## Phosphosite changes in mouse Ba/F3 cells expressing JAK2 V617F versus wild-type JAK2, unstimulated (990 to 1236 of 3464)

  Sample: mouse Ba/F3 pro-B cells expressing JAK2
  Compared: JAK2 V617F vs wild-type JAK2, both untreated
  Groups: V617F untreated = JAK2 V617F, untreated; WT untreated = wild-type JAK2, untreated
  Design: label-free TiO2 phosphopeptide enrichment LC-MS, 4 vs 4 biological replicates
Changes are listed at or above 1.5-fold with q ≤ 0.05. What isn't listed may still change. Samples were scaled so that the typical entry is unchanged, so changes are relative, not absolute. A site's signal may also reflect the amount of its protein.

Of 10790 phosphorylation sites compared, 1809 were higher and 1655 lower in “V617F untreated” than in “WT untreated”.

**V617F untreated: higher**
  Histone-lysine N-methyltransferase 2A (Kmt2a S3032) [P55200] [3.4-fold, 4/4 agree]
  DNA replication licensing factor MCM3 (Mcm3 S738) [P25206] [3.4-fold, 4/4 agree]
  TBC1 domain family member 4 (Tbc1d4 S758) [Q8BYJ6] [3.4-fold, 3/3 agree]
  Src kinase-associated phosphoprotein 2 (Skap2 S5) [Q3UND0] [3.4-fold, 4/4 agree]
  Paxillin (Pxn S130) [Q8VI36] [3.4-fold, 4/4 agree]
  Leucine-rich repeat and calponin homology domain-containing protein 4 (Lrch4 S521) [Q921G6] [3.4-fold, 4/4 agree]
  Eukaryotic translation initiation factor 5B (Eif5b S108) [Q05D44] [3.4-fold, 4/4 agree]
  RelA-associated inhibitor (Ppp1r13l S113) [Q5I1X5] [3.4-fold, 4/4 agree]
  PHD and RING finger domain-containing protein 1 (Phrf1 S1171) [A6H619] [3.4-fold, 2/2 agree]
  Alpha-adducin (Add1 T614) [Q9QYC0] [3.4-fold, 4/4 agree]
  E3 ubiquitin-protein ligase RNF213 (Rnf213 S4507) [E9Q555] [3.4-fold, 3/3 agree]
  Copper-transporting ATPase 1 (Atp7a S1457) [Q64430] [3.3-fold, 4/4 agree]
  Eukaryotic translation initiation factor 4B (Eif4b S422) [Q8BGD9] [3.3-fold, 4/4 agree]
  E3 ubiquitin-protein ligase ZNRF2 (Znrf2 S18) [Q71FD5] [3.3-fold, 4/4 agree]
  Pleckstrin homology domain-containing family A member 7 (Plekha7 S900 and/or S904) [Q3UIL6] [3.3-fold, 4/4 agree]
  Zinc transporter ZIP10 (Slc39a10 S593) [Q6P5F6] [3.3-fold, 3/3 agree]
  Kinesin-like protein KIF24 (Kif24 S579) [Q6NWW5] [3.3-fold, 4/4 agree]
  Ribosomal RNA processing protein 1 homolog B (Rrp1b S705) [Q91YK2] [3.3-fold, 4/4 agree]
  Transcriptional regulator ATRX (Atrx S897) [Q61687] [3.3-fold, 4/4 agree]
  Forkhead box protein K1 (Foxk1 S414) [P42128] [3.3-fold, 4/4 agree]
  Arginine/serine-rich protein PNISR (Pnisr S600) [A2AJT4] [3.3-fold, 4/4 agree]
  Nuclear mitotic apparatus protein 1 (Numa1 S2059) [E9Q7G0] [3.3-fold, 4/4 agree]
  La-related protein 1 (Larp1 T842) [Q6ZQ58] [3.3-fold, 4/4 agree]
  DDB1- and CUL4-associated factor 5 (Dcaf5 S631) [Q80T85] [3.2-fold, 4/4 agree]
  DNA replication licensing factor MCM2 (Mcm2 S31) [P97310] [3.2-fold, 4/4 agree]
  CREB-regulated transcription coactivator 2 (Crtc2 S86) [Q3U182] [3.2-fold, 4/4 agree]
  Actin-binding protein WASF2 (Wasf2 S307) [Q8BH43] [3.2-fold, 4/4 agree]
  Presenilin-2 (Psen2 S22) [Q61144] [3.2-fold, 4/4 agree]
  Ubinuclein-2 (Ubn2 S1016) [Q80WC1] [3.2-fold, 4/4 agree]
  B-cell CLL/lymphoma 7 protein family member B (Bcl7b S111) [Q921K9] [3.2-fold, 3/3 agree]
  Survival motor neuron protein (Smn1 S5) [P97801] [3.2-fold, 3/3 agree]
  Ral GTPase-activating protein subunit beta (Ralgapb S714) [Q8BQZ4] [3.2-fold, 2/2 agree]
  Clustered mitochondria protein homolog (Cluh S1300) [Q5SW19] [3.2-fold, 3/3 agree]
  Transformer-2 protein homolog alpha (Tra2a S14) [Q6PFR5] [3.2-fold, 4/4 agree]
  Histone deacetylase 1 (Hdac1 S421) [O09106] [3.2-fold, 4/4 agree]
  Transforming acidic coiled-coil-containing protein 1 (Tacc1 S284) [Q6Y685] [3.2-fold, 3/3 agree]
  Mediator of DNA damage checkpoint protein 1 (Mdc1 S1443) [Q5PSV9] [3.2-fold, 4/4 agree]
  Mediator of DNA damage checkpoint protein 1 (Mdc1 S160) [Q5PSV9] [3.2-fold, 4/4 agree]
  AF4/FMR2 family member 4 (Aff4 S1052) [Q9ESC8] [3.2-fold, 4/4 agree]
  Double-stranded RNA-binding protein Staufen homolog 2 (Stau2 S486) [Q8CJ67] [3.2-fold, 4/4 agree]
  Stromal interaction molecule 2 (Stim2 S28) [P83093] [3.1-fold, 4/4 agree]
  La-related protein 1 (Larp1 S751) [Q6ZQ58] [3.1-fold, 4/4 agree]
  U3 small nucleolar RNA-associated protein 14 homolog B (Utp14b S402 and/or S403 and/or S405) [Q6EJB6] [3.1-fold, 4/4 agree]
  MAP kinase-activated protein kinase 2 (Mapkapk2 S16) [P49138] [3.1-fold, 4/4 agree]
  Erythropoietin receptor (Epor S421) [P14753] [3.1-fold, 2/2 agree]
  Histone-lysine N-methyltransferase SETD1A (Setd1a T1174 and/or S1176) [E9PYH6] [3.1-fold, 4/4 agree]
  SLIT-ROBO Rho GTPase-activating protein 2 (Srgap2 S994) [Q91Z67] [3.1-fold, 3/3 agree]
  Diphthine--ammonia ligase (Dph6 S263) [Q9CQ28] [3.1-fold, 4/4 agree]
  General transcription and DNA repair factor IIH helicase/translocase subunit XPB (Ercc3 S234) [P49135] [3.1-fold, 2/2 agree]
  Polyamine-modulated factor 1 (Pmf1 S19) [Q9CPV5] [3.1-fold, 4/4 agree]
  FYN-binding protein 1 (Fyb1 S203) [O35601] [3.1-fold, 4/4 agree]
  Serine/threonine-protein kinase D2 (Prkd2 S198) [Q8BZ03] [3.1-fold, 3/3 agree]
  Condensin complex subunit 2 (Ncaph S662) [Q8C156] [3.1-fold, 3/3 agree]
  Zinc finger CCCH-type antiviral protein 1 (Zc3hav1 S350) [Q3UPF5] [3.1-fold, 4/4 agree]
  Death-associated protein 1 (Dap S51) [Q91XC8] [3.1-fold, 2/2 agree]
  Nuclear autoantigen Sp-100 (Sp100 S7) [O35892] [3.1-fold, 2/2 agree]
  Maternal embryonic leucine zipper kinase (Melk S452) [Q61846] [3.1-fold, 3/3 agree]
  Ataxin-2 (Atxn2 S702) [O70305] [3.1-fold, 3/3 agree]
  DDB1- and CUL4-associated factor 10 (Dcaf10 S8) [A2AKB9] [3.1-fold, 4/4 agree]
  Sp110 nuclear body protein (Sp110 S175) [Q8BVK9] [3.1-fold, 4/4 agree]
  Nuclear pore complex protein Nup98-Nup96 (Nup98 S623) [Q6PFD9] [3.1-fold, 4/4 agree]
  DNA (cytosine-5)-methyltransferase 3B (Dnmt3b T53) [O88509] [3-fold, 4/4 agree]

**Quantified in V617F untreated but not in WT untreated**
  Bcl-2 homologous antagonist/killer (Bak1 S19) [O08734] [4/4 replicates]
  Spindle and centriole-associated protein 1 (Spice1 T236) [Q8C804] [4/4 replicates]
  55 kDa erythrocyte membrane protein (Mpp1 S241) [P70290] [4/4 replicates]
  Fizzy-related protein homolog (Fzr1 S36) [Q9R1K5] [4/4 replicates]
  Zinc finger protein 609 (Znf609 S1315) [Q8BZ47] [4/4 replicates]
  PDZ and LIM domain protein 2 (Pdlim2 S137) [Q8R1G6] [4/4 replicates]
  Non-POU domain-containing octamer-binding protein (Nono S211 and/or S214) [Q99K48] [4/4 replicates]
  Transcriptional regulator ATRX (Atrx S1103) [Q61687] [4/4 replicates]
  Chromosome-associated kinesin KIF4 (Kif4 S816) [P33174] [4/4 replicates]
  La-related protein 4 (Larp4 S378) [Q8BWW4] [4/4 replicates]
  Solute carrier family 23 member 2 (Slc23a2 S81) [Q9EPR4] [4/4 replicates]
  ADP-ribosylation factor-binding protein GGA2 (Gga2 S286 and/or T288) [Q6P5E6] [4/4 replicates]
  E3 SUMO-protein ligase RanBP2 (Ranbp2 T2342) [Q9ERU9] [4/4 replicates]
  Influenza virus NS1A-binding protein homolog (Ivns1abp S338) [Q920Q8] [4/4 replicates]
  H/ACA ribonucleoprotein complex subunit 2 (Nhp2 S11) [Q9CRB2] [4/4 replicates]
  Serine/arginine repetitive matrix protein 2 (Srrm2 S1665) [Q8BTI8] [4/4 replicates]
  Enoyl-CoA hydratase domain-containing protein 2, mitochondrial (Echdc2 S158) [Q3TLP5] [4/4 replicates]
  Interferon-induced, double-stranded RNA-activated protein kinase (Eif2ak2 S110) [Q03963] [4/4 replicates]
  Opioid growth factor receptor (Ogfr S452) [Q99PG2] [4/4 replicates]
  Sperm-associated antigen 5 (Spag5 S12) [Q7TME2] [4/4 replicates]
  E3 SUMO-protein ligase RanBP2 (Ranbp2 S1091) [Q9ERU9] [4/4 replicates]
  GRB10-interacting GYF protein 1 (Gigyf1 S864) [Q99MR1] [4/4 replicates]
  Lysine-specific demethylase 7A (Kdm7a S604) [Q3UWM4] [4/4 replicates]
  Endosome-associated-trafficking regulator 1 (Entr1 S238) [A2AIW0] [4/4 replicates]
  MAP7 domain-containing protein 1 (Map7d1 S366 and/or S370) [A2AJI0] [4/4 replicates]
  Inositol hexakisphosphate and diphosphoinositol-pentakisphosphate kinase 2 (Ppip5k2 S44) [Q6ZQB6] [4/4 replicates]
  Sentrin-specific protease 3 (Senp3 S42) [Q9EP97] [4/4 replicates]
  Citron Rho-interacting kinase (Cit S439) [P49025] [4/4 replicates]
  Signal transducer and activator of transcription 5A (Stat5a Y694) [P42230] [4/4 replicates]
  55 kDa erythrocyte membrane protein (Mpp1 S237) [P70290] [4/4 replicates]
  E3 ubiquitin-protein ligase DTX3L (Dtx3l S558) [Q3UIR3] [4/4 replicates]
  Activating transcription factor 7-interacting protein 1 (Atf7ip S511) [Q7TT18] [4/4 replicates]
  Zinc finger, MYND-type containing 8 (Zmynd8 S659) [Q3UH28] [4/4 replicates]
  PH domain leucine-rich repeat-containing protein phosphatase 2 (Phlpp2 S1228) [Q8BXA7] [4/4 replicates]
  YEATS domain-containing protein 2 (Yeats2 T512) [Q3TUF7] [4/4 replicates]
  Tight junction-associated protein 1 (Tjap1 S442) [Q9DCD5] [4/4 replicates]
  Huntingtin (Htt S1841) [P42859] [4/4 replicates]
  Histone acetyltransferase KAT6B (Kat6b S1136) [Q8BRB7] [4/4 replicates]
  Ccnt2 S657 [E9QAF8] [4/4 replicates]
  Protein ecdysoneless homolog (Ecd S640) [Q9CS74] [4/4 replicates]
  Protein disulfide-isomerase TMX3 (Tmx3 S435) [Q8BXZ1] [4/4 replicates]
  ATP-dependent RNA helicase DDX18 (Ddx18 S134) [Q8K363] [4/4 replicates]
  Nucleoprotein TPR (Tpr S2111) [F6ZDS4] [4/4 replicates]
  Mesoderm induction early response protein 3 (Mier3 S53) [Q3UHF3] [4/4 replicates]
  Mesoderm induction early response protein 3 (Mier3 S52) [Q3UHF3] [4/4 replicates]
  Tumor necrosis factor receptor superfamily member 6 (Fas S207) [P25446] [4/4 replicates]
  Ubinuclein-2 (Ubn2 S570) [Q80WC1] [4/4 replicates]
  PDZ domain-containing protein 2 (Pdzd2 S1867) [E9Q1M1] [4/4 replicates]
  ATP-dependent RNA helicase DDX24 (Ddx24 S123) [Q9ESV0] [4/4 replicates]
  Condensin complex subunit 1 (Ncapd2 S1300) [Q8K2Z4] [4/4 replicates]
  ERI1 exoribonuclease 2 (Eri2 S17) [Q5BKS4] [4/4 replicates]
  Zinc finger FYVE domain-containing protein 16 (Zfyve16 S310) [Q80U44] [4/4 replicates]
  Zinc finger protein 106 (Znf106 S1313) [O88466] [4/4 replicates]
  Centromere protein C (Cenpc S79) [P49452] [4/4 replicates]
  Coiled-coil domain-containing protein 66 (Ccdc66 S211) [Q6NS45] [4/4 replicates]
  Fizzy-related protein homolog (Fzr1 S39) [Q9R1K5] [4/4 replicates]
  Nuclear receptor corepressor 1 (Ncor1 S1459) [Q60974] [4/4 replicates]
  Serine/arginine repetitive matrix protein 2 (Srrm2 S1418) [Q8BTI8] [4/4 replicates]
  von Hippel-Lindau disease tumor suppressor (Vhl S34) [P40338] [4/4 replicates]
  RE1-silencing transcription factor (Rest T953) [Q8VIG1] [4/4 replicates]
  Putative E3 ubiquitin-protein ligase UNKL (Unkl S15) [Q5FWH2] [4/4 replicates]

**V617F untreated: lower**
  Serine/threonine-protein kinase VRK3 (Vrk3 S108) [Q8K3G5] [3.3-fold, 4/4 agree]
  Signal-induced proliferation-associated 1-like protein 1 (Sipa1l1 S1412) [Q8C0T5] [3.3-fold, 4/4 agree]
  Non-histone chromosomal protein HMG-14 (Hmgn1 S7) [P18608] [3.3-fold, 4/4 agree]
  Eukaryotic elongation factor 2 kinase (Eef2k S469) [O08796] [3.3-fold, 4/4 agree]
  Casein kinase I isoform delta (Csnk1d S331) [Q9DC28] [3.3-fold, 4/4 agree]
  La-related protein 1 (Larp1 S201) [Q6ZQ58] [3.3-fold, 2/2 agree]
  Chromodomain-helicase-DNA-binding protein 4 (Chd4 T1533) [Q6PDQ2] [3.3-fold, 4/4 agree]
  Msx2-interacting protein (Spen S244) [Q62504] [3.2-fold, 2/2 agree]
  SURP and G-patch domain-containing protein 2 (Sugp2 S733) [Q8CH09] [3.2-fold, 2/2 agree]
  Tripartite motif-containing protein 3 (Trim3 S437) [Q9R1R2] [3.2-fold, 2/2 agree]
  Serine/arginine-rich splicing factor 10 (Srsf10 S156) [Q9R0U0] [3.2-fold, 3/3 agree]
  Insulin-like growth factor 1 receptor (Igf1r T1372) [Q60751] [3.2-fold, 4/4 agree]
  Zinc finger protein 740 (Znf740 S19) [Q6NZQ6] [3.2-fold, 4/4 agree]
  Protein phosphatase Slingshot homolog 3 (Ssh3 S639) [Q8K330] [3.2-fold, 4/4 agree]
  Serine/arginine repetitive matrix protein 2 (Srrm2 S888) [Q8BTI8] [3.2-fold, 4/4 agree]
  Cell adhesion molecule CEACAM2 (Ceacam2 S478) [Q925P2] [3.2-fold, 3/3 agree]
  DNA ligase 3 (Lig3 S892) [P97386] [3.2-fold, 4/4 agree]
  Inner centromere protein (Incenp S147) [Q9WU62] [3.2-fold, 4/4 agree]
  Beta-2-syntrophin (Sntb2 S75) [Q61235] [3.2-fold, 4/4 agree]
  Eukaryotic translation initiation factor 4E transporter (Eif4enif1 S73) [Q9EST3] [3.2-fold, 4/4 agree]
  Zinc finger CCHC domain-containing protein 8 (Zcchc8 S423) [Q9CYA6] [3.2-fold, 4/4 agree]
  Adenomatous polyposis coli protein (Apc S2533 and/or S2535) [Q61315] [3.2-fold, 3/3 agree]
  Pre-mRNA-splicing factor CWC22 homolog (Cwc22 S97) [Q8C5N3] [3.1-fold, 2/2 agree]
  DNA repair nuclease/redox regulator APEX1 (Apex1 S18) [P28352] [3.1-fold, 4/4 agree]
  RNA-binding protein 25 (Rbm25 S578) [B2RY56] [3.1-fold, 4/4 agree]
  Thioredoxin-related transmembrane protein 1 (Tmx1 S223) [Q8VBT0] [3.1-fold, 3/3 agree]
  Zinc finger protein 513 (Znf513 S96 and/or S99) [Q6PD29] [3.1-fold, 4/4 agree]
  17S U2 SnRNP complex component HTATSF1 (Htatsf1 S408) [Q8BGC0] [3.1-fold, 4/4 agree]
  Matrin-3 (Matr3 S630) [Q8K310] [3.1-fold, 2/2 agree]
  RAD51-associated protein 1 (Rad51ap1 S311) [Q8C551] [3.1-fold, 2/2 agree]
  U7 snRNA-associated Sm-like protein LSm11 (Lsm11 S18) [Q8BUV6] [3.1-fold, 3/3 agree]
  Chromosome alignment-maintaining phosphoprotein 1 (Champ1 S497) [Q8K327] [3.1-fold, 2/2 agree]
  Bcl-2-binding component 3 (Bbc3 S21) [Q99ML1] [3.1-fold, 4/4 agree]
  Cyclic AMP-dependent transcription factor ATF-2 (Atf2 S94 and/or T98) [P16951] [3.1-fold, 4/4 agree]
  WD repeat-containing protein 43 (Wdr43 S588) [Q6ZQL4] [3.1-fold, 4/4 agree]
  Syntaxin-binding protein 5 (Stxbp5 S782) [Q8K400] [3.1-fold, 4/4 agree]
  Interleukin enhancer-binding factor 3 (Ilf3 S382) [Q9Z1X4] [3-fold, 4/4 agree]
  Replication factor C subunit 1 (Rfc1 S365) [P35601] [3-fold, 4/4 agree]
  ELKS/Rab6-interacting/CAST family member 1 (Erc1 S21) [Q99MI1] [3-fold, 4/4 agree]
  SH2 domain-containing protein 3C (Sh2d3c S435) [Q9QZS8] [3-fold, 4/4 agree]
  Pleckstrin homology domain-containing family G member 3 (Plekhg3 S759) [Q4VAC9] [3-fold, 3/3 agree]
  Pleckstrin homology domain-containing family G member 3 (Plekhg3 S762) [Q4VAC9] [3-fold, 3/3 agree]
  Lamina-associated polypeptide 2, isoforms alpha/zeta (Tmpo S291) [Q61033] [3-fold, 4/4 agree]
  Ran-binding protein 3 (Ranbp3 S277) [Q9CT10] [3-fold, 4/4 agree]
  Bcl-2-like protein 13 (Bcl2l13 S387) [P59017] [3-fold, 4/4 agree]
  Protein-tyrosine-phosphatase (Ptpn21 S673) [Q62136] [3-fold, 3/3 agree]
  DNA-directed RNA polymerase II subunit GRINL1A (Polr2m S362) [Q6P6I6] [3-fold, 4/4 agree]
  Regulation of nuclear pre-mRNA domain-containing protein 2 (Rprd2 S947 and/or S949) [Q6NXI6] [3-fold, 4/4 agree]
  Signal-induced proliferation-associated 1-like protein 1 (Sipa1l1 S1507) [Q8C0T5] [3-fold, 4/4 agree]
  FERM domain-containing protein 8 (Frmd8 S17) [Q3UFK8] [3-fold, 3/3 agree]
  Protein-tyrosine-phosphatase (Ptpn21 S679) [Q62136] [3-fold, 3/3 agree]
  Na(+)/H(+) exchange regulatory cofactor NHE-RF1 (Nherf1 S275) [P70441] [3-fold, 4/4 agree]
  Rho guanine nucleotide exchange factor 2 (Arhgef2 S174) [Q60875] [3-fold, 4/4 agree]
  Metastasis-associated protein MTA1 (Mta1 S449) [Q8K4B0] [3-fold, 4/4 agree]
  Signal-induced proliferation-associated 1-like protein 1 (Sipa1l1 S208) [Q8C0T5] [2.9-fold, 4/4 agree]
  Thioredoxin-related transmembrane protein 1 (Tmx1 S263) [Q8VBT0] [2.9-fold, 4/4 agree]
  TRIO and F-actin-binding protein (Triobp S1101) [Q99KW3] [2.9-fold, 4/4 agree]
  Ras GTPase-activating protein 3 (Rasa3 S809) [Q60790] [2.9-fold, 4/4 agree]
  A-kinase anchor protein 8 (Akap8 S114) [Q9DBR0] [2.9-fold, 3/3 agree]
  Rho GTPase-activating protein 6 (Arhgap6 S675) [O54834] [2.9-fold, 4/4 agree]
  Thymosin beta-4 (Tmsb4x S8) [P20065] [2.9-fold, 4/4 agree]
  AT-rich interactive domain-containing protein 3A (Arid3a T132) [Q62431] [2.9-fold, 2/2 agree]

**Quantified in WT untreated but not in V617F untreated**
  Target of Myb1 membrane trafficking protein (Tom1 S376) [O88746] [4/4 replicates]
  Caprin-1 (Caprin1 S3) [Q60865] [4/4 replicates]
  Dedicator of cytokinesis protein 2 (Dock2 S1643 and/or S1646) [Q8C3J5] [4/4 replicates]
  Protein transport protein Sec61 subunit beta (Sec61b T9) [Q9CQS8] [4/4 replicates]
  RING finger protein 214 (Rnf214 S196) [Q8BFU3] [4/4 replicates]
  N4bp2 S1051 [E9Q9B2] [4/4 replicates]
  RING finger protein unkempt homolog (Unk S240) [Q8BL48] [4/4 replicates]
  E3 ubiquitin-protein ligase TRAF7 (Traf7 S18 and/or S21) [Q922B6] [4/4 replicates]
  C2 domain-containing protein 5 (C2cd5 S671) [Q7TPS5] [4/4 replicates]
  Dual specificity protein kinase CLK4 (Clk4 S33) [O35493] [4/4 replicates]
  Tau-tubulin kinase 1 (Ttbk1 S441) [Q6PCN3] [4/4 replicates]
  Tau-tubulin kinase 1 (Ttbk1 S433) [Q6PCN3] [4/4 replicates]
  E3 ubiquitin-protein ligase RLIM (Rlim S194) [Q9WTV7] [4/4 replicates]
  Rho GTPase-activating protein 30 (Arhgap30 S722) [Q640N3] [4/4 replicates]
  Rab11 family-interacting protein 1 (Rab11fip1 S158) [Q9D620] [4/4 replicates]
  Histone acetyltransferase KAT6A (Kat6a S376 and/or S377) [Q8BZ21] [4/4 replicates]
  Suppressor of cancer cell invasion (Scai S43 and/or S44) [Q8C8N2] [4/4 replicates]
  NHS-like protein 3 (Nhsl3 S543) [A2A7S8] [4/4 replicates]
  MAP7 domain-containing protein 1 (Map7d1 S401) [A2AJI0] [4/4 replicates]
  Cleavage stimulation factor subunit 3 (Cstf3 S2) [Q99LI7] [4/4 replicates]
  Drebrin-like protein (Dbnl S280) [Q62418] [4/4 replicates]
  DENN domain containing 4A (Dennd4a S1561) [E9Q8V6] [4/4 replicates]
  Eukaryotic translation initiation factor 4B (Eif4b S359) [Q8BGD9] [4/4 replicates]
  Zinc finger C3HC-type protein 1 (Zc3hc1 S356) [Q80YV2] [4/4 replicates]
  Heat shock 70 kDa protein 4 (Hspa4 S429) [Q61316] [4/4 replicates]
  Zinc finger FYVE domain-containing protein 26 (Zfyve26 S1869) [Q5DU37] [4/4 replicates]
  Zinc finger protein 318 (Znf318 S1993) [Q99PP2] [4/4 replicates]
  Non-structural maintenance of chromosomes element 4 (Nsmce4a S375) [G3XA30] [4/4 replicates]
  Synaptotagmin-like protein 1 (Sytl1 S397) [Q99N80] [4/4 replicates]
  CRK SH3-binding GNRP (Rapgef1 S473) [Q91ZZ2] [4/4 replicates]
  ATP-binding cassette sub-family C member 5 (Abcc5 S43) [Q9R1X5] [4/4 replicates]
  Rho GTPase-activating protein 30 (Arhgap30 S966) [Q640N3] [4/4 replicates]
  Nck-associated protein 5-like (Nckap5l S492) [Q6GQX2] [4/4 replicates]
  Krev interaction trapped protein 1 (Krit1 S274 and/or S277) [Q6S5J6] [4/4 replicates]
  Stromal interaction molecule 2 (Stim2 S526) [P83093] [4/4 replicates]
  Nuclear transcription factor Y subunit alpha (Nfya S325) [P23708] [4/4 replicates]
  Zinc finger protein ZFPM1 (Zfpm1 S289) [O35615] [4/4 replicates]
  Zinc finger protein 768 (Znf768 S86) [Q8R0T2] [4/4 replicates]
  Dedicator of cytokinesis protein 8 (Dock8 S937) [Q8C147] [4/4 replicates]
  Pleckstrin homology domain-containing family G member 3 (Plekhg3 S766) [Q4VAC9] [4/4 replicates]
  DENN domain containing 4A (Dennd4a S1016) [E9Q8V6] [4/4 replicates]
  Chromosome transmission fidelity protein 18 homolog (Chtf18 S90) [Q8BIW9] [4/4 replicates]
  Sequestosome-1 (Sqstm1 S182) [Q64337] [4/4 replicates]
  Signal-induced proliferation-associated 1-like protein 3 (Sipa1l3 S1541) [G3X9J0] [4/4 replicates]
  DNA topoisomerase 2-alpha (Top2a S1444) [Q01320] [4/4 replicates]
  DNA topoisomerase 2-alpha (Top2a S1441) [Q01320] [4/4 replicates]
  Septin-7 (Septin7 T425) [O55131] [4/4 replicates]
  Protein mono-ADP-ribosyltransferase PARP14 (Parp14 S1407) [Q2EMV9] [4/4 replicates]
  B-cell CLL/lymphoma 9 protein (Bcl9 S107) [Q9D219] [4/4 replicates]
  1-phosphatidylinositol 3-phosphate 5-kinase (Pikfyve S1548) [Q9Z1T6] [4/4 replicates]
  COP9 signalosome complex subunit 7a (Cops7a S232) [Q9CZ04] [4/4 replicates]
  Phosphoprotein associated with glycosphingolipid-enriched microdomains 1 (Pag1 S63) [Q3U1F9] [4/4 replicates]
  Microtubule-associated protein 4 (Map4 S519) [P27546] [4/4 replicates]
  Cysteine/serine-rich nuclear protein 1 (Csrnp1 S523 and/or S535) [P59054] [4/4 replicates]
  Calcipressin-1 (Rcan1 S161 and/or S165) [Q9JHG6] [4/4 replicates]
  Integrin beta-2 (Itgb2 S758) [P11835] [4/4 replicates]
  Bromodomain adjacent to zinc finger domain protein 2B (Baz2b S1600) [A2AUY4] [4/4 replicates]
  Choline-phosphate cytidylyltransferase B (Pcyt1b S350) [Q811Q9] [4/4 replicates]
  Tyrosine-protein kinase Tec (Tec Y518) [P24604] [4/4 replicates]
  WD repeat-containing protein 11 (Wdr11 S209) [Q8K1X1] [4/4 replicates]
  Transcription factor ETV6 (Etv6 S26) [P97360] [4/4 replicates]
  Ubinuclein-1 (Ubn1 S690) [Q4G0F8] [4/4 replicates]